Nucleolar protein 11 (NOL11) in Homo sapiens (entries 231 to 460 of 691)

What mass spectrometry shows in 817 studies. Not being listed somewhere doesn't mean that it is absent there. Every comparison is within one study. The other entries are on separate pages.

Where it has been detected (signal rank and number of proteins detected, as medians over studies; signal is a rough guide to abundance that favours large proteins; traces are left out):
A549 cells (Homo sapiens with Influenza B virus)	#2000 of 5300 (1 study)
BT-549 cells	#2300 of 7000 (3 studies, 1400 to 2900)
ES-2 cells	#1900 of 4800 (1 study)
451Lu cells	#1700 of 4000 (1 study)
naive pluripotent stem cells	#1800 of 4300 (1 study)
KG-1 cells	#2100 of 6000 (1 study)
fibroblasts (Homo sapiens with Murine respirovirus)	#2400 of 7300 (1 study)
SUIT-2.028 cells	#1200 of 1700 (1 study)
Panc-1 cells	#2200 of 6600 (5 studies, 1100 to 2500)
LPS141 cells	#2300 of 6600 (1 study)
U251 cells	#2300 of 6600 (2 studies, 1900 to 2600)
LN-229 cells	#1500 of 2900 (1 study)
PLB-985 cells	#2100 of 5900 (1 study)
A-498 cells	#2000 of 5300 (2 studies, 1900 to 2200)
foreskin fibroblasts	#2400 of 7200 (1 study)
NUGC cells	#1300 of 2200 (1 study)
SD-1 cells	#2100 of 5700 (1 study)
SK-N-SH cells (Homo sapiens with West Nile virus)	#1600 of 3200 (1 study)
CD4+ T cells	#2500 of 7700 (2 studies, 720 to 4300)
JHOC-5 cells	#2400 of 6900 (2 studies, 2300 to 2400)
iPSC-derived cardiomyocyte differentiation culture	#1900 of 4400 (1 study)
SW1710 cells	#1400 of 2500 (1 study)
umbilical vein endothelial cells	#2100 of 5600 (4 studies, 1300 to 3500)
KG-1a cells	#2200 of 6000 (1 study)
RS4;11 cells	#2200 of 5800 (1 study)
KM12L4a cells	#2100 of 5600 (1 study)
kidney organoids	#1900 of 4200 (1 study)
kidney tubular epithelial cells	#2700 of 9200 (1 study)
glioma stem cells	#2400 of 7000 (3 studies, 1500 to 2800)
MOLM-13 cells	#2200 of 5800 (3 studies, 2000 to 2500)
NCI-H1975 cells	#2600 of 7900 (1 study)
breast cell lines	#1400 of 2300 (1 study)
iPSC-derived neurons	#2400 of 6800 (6 studies, 680 to 4700)
Calu-3 cells	#2500 of 7400 (2 studies, 1600 to 3400)
AML cells	#2200 of 5800 (4 studies, 630 to 2700)
CHP-212 cells	#1300 of 1900 (1 study)
QBI-293 cells	#2400 of 7000 (1 study)
N/TERT keratinocytes	#2000 of 4700 (1 study)
SK-N-SH cells (Homo sapiens with Japanese encephalitis virus)	#1700 of 3200 (1 study)
iPSC-derived cardioids	#2000 of 4600 (1 study)
EOL-1 cells	#2200 of 5900 (1 study)
PL-21 cells	#2200 of 5700 (1 study)
LS174T cells	#2000 of 4700 (2 studies, 1900 to 2100)
OCI-AML5 cells	#2300 of 5900 (1 study)
A549 cells (Homo sapiens with Severe acute respiratory syndrome coronavirus 2)	#2000 of 4500 (3 studies, 1200 to 2800)
ME-1 cells	#2200 of 5800 (1 study)
MDA-MB-468 cells	#2300 of 6200 (4 studies, 890 to 2600)
ERα-CALUX cells	#2000 of 4700 (1 study)
triple-negative breast cancer cells	#1400 of 2300 (1 study)
CD34+ hematopoietic stem/progenitor cells	#2500 of 7000 (1 study)
NIH:OVCAR-3 cells	#2100 of 4900 (1 study)
CD8+ CAR-T cells	#2400 of 6400 (1 study)
neural stem cells	#2800 of 8400 (2 studies, 2400 to 3100)
MV4-11 cells	#2500 of 6700 (5 studies, 2200 to 4900)
iPSC-derived endothelial cells	#2500 of 6700 (1 study)
peripheral blood AML blasts	#2300 of 5500 (1 study)
ACHN cells	#1800 of 3400 (1 study)
HFF-1 cells (Homo sapiens with Human betaherpesvirus 5)	#2200 of 5100 (1 study)
MDA-MB-435 cells	#1400 of 2000 (1 study)
IGROV1 cells	#2200 of 5200 (1 study)
HSC-6 cells	#1800 of 3200 (1 study)
MM6 cells	#2400 of 5900 (1 study)
CD4+ CAR-T cells	#2200 of 5100 (1 study)
Caki-1 cells	#1800 of 3400 (1 study)
ECRF24 cells	#1800 of 3300 (1 study)
limbal epithelial stem cells	#2000 of 4100 (1 study)
blastocyst	#2300 of 5800 (1 study)
RC-K8 cells	#2700 of 7800 (1 study)
DLD-1 cells	#2000 of 4200 (8 studies, middle half 1800 to 2000)
SKM-1 cells	#2400 of 6000 (1 study)
Ewing sarcoma xenograft tumors (Homo sapiens with Mus musculus)	#2300 of 5600 (1 study)
OCI-AML2 cells	#2300 of 5200 (2 studies, 1700 to 2800)
Merkel cell carcinoma xenograft tumor (Homo sapiens with Mus musculus)	#3200 of 11000 (1 study)
iPSC-derived microglia	#2500 of 6500 (1 study)
HaCaT cells	#2900 of 8400 (3 studies, 950 to 2900)
SK-N-SH cells (Homo sapiens with Severe acute respiratory syndrome coronavirus 2)	#2200 of 4600 (1 study)
H1792 cells	#1700 of 2900 (1 study)
AsPC-1 cells	#2300 of 5300 (2 studies, 2000 to 2700)
HLE-B3 cells	#2200 of 4600 (1 study)
Ewing sarcoma cells	#2700 of 7300 (1 study)
BT12 cells	#1600 of 2400 (1 study)
liver sinusoidal endothelial cells	#2600 of 6800 (1 study)
UT-7 cells	#2500 of 5900 (1 study)
OCI-AML3 cells	#2100 of 4100 (3 studies, 1800 to 2700)
A549-ACE2 cells (Homo sapiens with Severe acute respiratory syndrome-related coronavirus)	#2400 of 5700 (1 study)
HUVEC	#2800 of 7500 (4 studies, 2600 to 3200)
LNCaP cells	#2500 of 6000 (7 studies, 900 to 3000)
THP-1 cells (Homo sapiens with Semliki Forest virus)	#2300 of 4900 (1 study)
HUVEC-CS cells	#2500 of 5900 (1 study)
22Rv1 cells	#2300 of 5200 (5 studies, 1700 to 2500)
peripheral blood leukemia cells	#2400 of 5600 (3 studies, 2400 to 2500)
lymphoblastoid cells	#1700 of 2700 (1 study)
T cells	#2200 of 4600 (4 studies, 1700 to 3300)
Mono-Mac-6 cells	#2500 of 6000 (1 study)
naive T cells	#2400 of 5400 (1 study)
NB4 cells	#2300 of 4900 (2 studies, 2100 to 2500)
PC-3 cells	#2500 of 5800 (8 studies, middle half 1900 to 2600)
SK-HEP-1 cells	#2000 of 3600 (1 study)
RPE1 cells	#2200 of 4300 (2 studies, 1900 to 2400)
SCC-25 cells	#1900 of 3300 (1 study)
Burkitt lymphoma tumor	#2300 of 4900 (1 study)
MM.1S cells	#2500 of 5900 (7 studies, 1300 to 3600)
COR-L24 cells	#3000 of 8500 (1 study)
Capan-2 cells	#2300 of 4900 (1 study)
osteoblasts	#2800 of 7100 (1 study)
ChiPS4 cells	#2100 of 3900 (1 study)
SK-N-BE(2)-C cells	#2300 of 4700 (1 study)
RPMI-8226 cells	#2600 of 6200 (2 studies)
glioblastoma stem cells	#1700 of 2500 (1 study)
luminal progenitor cells	#2600 of 5800 (1 study)
mobilized peripheral blood CD34+ cells	#3100 of 8300 (1 study)
OKF6/TERT1 cells	#2200 of 4100 (1 study)
SaOS-2 cells	#2500 of 5400 (2 studies, 1800 to 3200)
SET-2 cells	#2600 of 5900 (1 study)
peripheral blood leukocytes	#2200 of 4100 (1 study)
peripheral blood mononuclear cells	#2700 of 5900 (3 studies, 1900 to 4000)
SK-MEL-28 cells	#2900 of 7000 (2 studies, 2100 to 3700)
pericytes	#2800 of 6500 (1 study)
skin fibroblasts	#2400 of 4900 (2 studies, 2000 to 2900)
iPSC-derived neuronal cells	#3000 of 7600 (1 study)
iPSC-derived astrocytes (Homo sapiens with JC polyomavirus)	#3000 of 7600 (1 study)
AC16 cells (Homo sapiens with Severe acute respiratory syndrome coronavirus 2)	#2300 of 4400 (1 study)
epithelial cells	#1900 of 2900 (1 study)
Huh7 xenograft tumor (Homo sapiens with Mus musculus)	#2300 of 4400 (1 study)
P12-ICHIKAWA cells	#2000 of 3300 (1 study)
ML-2 cells	#2700 of 5800 (1 study)
brain endothelial cells	#3300 of 8500 (1 study)
soleus muscle	#2700 of 5800 (1 study)
trophoblast stem cells	#2600 of 5200 (2 studies, 2500 to 2600)
colon cancer cells	#2800 of 6100 (1 study)
NCI-H2030 cells	#2700 of 5600 (2 studies, 2600 to 2800)
colon organoids	#3100 of 7500 (1 study)
OECM-1 cells	#2900 of 6700 (1 study)
pancreatic stellate cells	#2300 of 4200 (1 study)
PNT1A cells	#2600 of 5300 (1 study)
HPB-ALL cells	#2100 of 3200 (1 study)
THP-1 macrophages	#2700 of 5500 (6 studies, 1100 to 3600)
aortic endothelial cells	#3400 of 8600 (1 study)
pericytes (Homo sapiens with Human immunodeficiency virus 1 with Severe acute respiratory syndrome coronavirus 2)	#2900 of 6500 (1 study)
SW48 cells	#2100 of 3400 (1 study)
U-87 MG cells	#3200 of 7900 (2 studies, 3200 to 3300)
OMM2.5 cells	#2100 of 3400 (1 study)
Caki-2 cells	#2100 of 3300 (1 study)
OVSAHO cells	#2600 of 5000 (1 study)
1BR3-hTERT cells	#3200 of 7400 (1 study)
C3A cells	#2200 of 3400 (1 study)
SUP-T1 cells	#2100 of 3100 (1 study)
143B cells	#2500 of 4500 (1 study)
H1975 cells	#2000 of 3000 (1 study)
92-1 cells	#2000 of 2900 (1 study)
iPSC-derived astrocytes	#3100 of 6800 (3 studies, 2900 to 4500)
SK-N-BE(2) cells	#3000 of 6600 (2 studies, 1100 to 4900)
CCRF-CEM cells	#2300 of 3600 (1 study)
Ramos cells	#2500 of 4500 (5 studies, 1200 to 3900)
VCaP cells	#3000 of 6300 (2 studies, 2200 to 3700)
astrocytes (Homo sapiens with Human immunodeficiency virus 1 with Severe acute respiratory syndrome coronavirus 2)	#2800 of 5600 (1 study)
lung microvascular endothelial cells	#2500 of 4600 (1 study)
pericytes (Homo sapiens with Severe acute respiratory syndrome coronavirus 2)	#3000 of 6500 (1 study)
leukemic stem/progenitor cells	#3300 of 7800 (1 study)
hESC-derived organoids	#3200 of 7200 (1 study)
HCT-15 cells	#2800 of 5400 (1 study)
medulloblastoma tumor	#3400 of 8300 (1 study)
CD34+ bone marrow cells	#2400 of 4100 (1 study)
PEER cells	#2200 of 3400 (1 study)
skin organoid epidermis	#3200 of 7100 (1 study)
choroid plexus organoids	#3000 of 6300 (1 study)
DKFZ-BT40 cells	#2900 of 5600 (1 study)
DAOY cells	#3200 of 7000 (1 study)
NT2-D1 cells	#2700 of 4800 (1 study)
cholangiocytes	#3300 of 7500 (1 study)
cardiac endothelial cells	#3500 of 8400 (1 study)
skin tumor	#3100 of 6500 (1 study)
lung	#3900 of 9800 (2 studies, 3600 to 4100)
memory T cells	#2900 of 5500 (1 study)
HFF-1 cells	#3300 of 7200 (2 studies, 2400 to 4200)
neural progenitor cells	#3300 of 7300 (3 studies, 2900 to 3900)
medulloblastoma	#3400 of 7700 (2 studies, 3400 to 3500)
astrocytes	#2900 of 5600 (1 study)
H4 cells	#2800 of 5100 (1 study)
cerebral organoids	#3300 of 6800 (5 studies, 1800 to 3500)
HEL cells	#2900 of 5500 (1 study)
HK-2 cells (Homo sapiens with Severe acute respiratory syndrome coronavirus 2)	#2600 of 4300 (1 study)
iPSC-derived cardiomyocytes	#3200 of 6500 (3 studies, 1500 to 3400)
patient-derived tumoroids	#3200 of 6600 (1 study)
hepatic stellate cells	#3200 of 6400 (1 study)
neuroepithelial stem cells	#2300 of 3200 (1 study)
CD4+CCR6+ T cells	#2800 of 5000 (1 study)
astrocytes (Homo sapiens with Severe acute respiratory syndrome coronavirus 2)	#3000 of 5600 (1 study)
BJ-5ta cells	#3200 of 6400 (1 study)
MOLT-16 cells	#2300 of 3400 (1 study)
HFFF2 cells (Homo sapiens with Human betaherpesvirus 5)	#3400 of 6800 (1 study)
brain microvascular endothelial cells	#3000 of 5300 (3 studies, 2600 to 4200)
liver metastasis	#3400 of 7000 (1 study)
cancer-associated fibroblasts	#3300 of 6700 (2 studies, 3100 to 3600)
SK-OV-3 cells	#2900 of 4900 (2 studies, 2600 to 3100)
placenta barrier model	#3400 of 7000 (1 study)
induced neurons	#3600 of 7600 (3 studies, 3100 to 4000)
MRC-5 cells	#2800 of 4700 (2 studies, 2300 to 3300)
dermal fibroblasts	#3300 of 6400 (3 studies, 2800 to 5400)
bladder cancer cell lines	#2900 of 4900 (1 study)
synovial membrane	#3500 of 7000 (1 study)
lung endothelial cells	#3900 of 8500 (1 study)
intracellular in epithelial cells (Pseudomonas aeruginosa with Homo sapiens)	#2700 of 4200 (1 study)
hepatocytes	#3000 of 5200 (1 study)
C-28/I2 cells	#2600 of 3800 (1 study)
testis	#3200 of 5700 (1 study)
retinal pigment epithelium	#3600 of 7100 (1 study)
mammary xenograft tumor (Homo sapiens with Mus musculus)	#3900 of 8100 (1 study)
pancreatic islets	#2900 of 4700 (1 study)
lung tumor	#3600 of 6800 (2 studies, 3000 to 4200)
pleura	#3200 of 5500 (1 study)
pancreatic tumor	#3900 of 8200 (2 studies, 3500 to 4300)
kidney endothelial cells	#4000 of 8500 (1 study)
enteroids	#3500 of 6300 (1 study)
iPSC-derived retinal pigment epithelium	#3800 of 7600 (1 study)
intestinal epithelial cell monolayers	#3200 of 5500 (1 study)
MRC-5 cells (Homo sapiens with Simian adenovirus Y25 with Severe acute respiratory syndrome coronavirus 2)	#3400 of 5900 (1 study)
cultured adipocytes	#3400 of 6000 (1 study)
CaOV3 cells	#3100 of 5000 (1 study)
skin	#3000 of 4700 (1 study)
gingival fibroblasts (Homo sapiens with Human alphaherpesvirus 1)	#3200 of 5200 (1 study)
craniopharyngioma	#3200 of 5300 (1 study)
HFFF2 cells	#3600 of 6700 (1 study)
liver endothelial cells	#4100 of 8400 (1 study)
iPSC-derived myoblasts	#3400 of 5700 (1 study)
telencephalic organoids	#3500 of 5900 (1 study)
iPSC-derived midbrain progenitor cells	#3700 of 6700 (1 study)
pancreatic stroma	#3300 of 5300 (1 study)
lentoid bodies	#4300 of 8700 (1 study)
jejunal enteroids	#3800 of 6700 (1 study)